# Aminoacyl tRNA synthase complex-interacting multifunctional protein 1 (Aimp1), Cricetulus griseus

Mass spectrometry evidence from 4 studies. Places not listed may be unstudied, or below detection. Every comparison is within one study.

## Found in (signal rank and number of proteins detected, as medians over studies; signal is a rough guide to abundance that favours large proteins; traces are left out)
V79 cells — no. 420 of 2200 (1 study)
CHO cells — no. 400 of 1100 (1 study)
CHO-K1 cells — no. 410 of 820 (2 studies, 340 to 490)

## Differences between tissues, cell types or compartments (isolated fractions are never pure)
Cricetulus griseus CHO-K1 cells; small extracellular vesicles vs soluble host cell protein, late death phase: quantified only in HCP late death (n=2)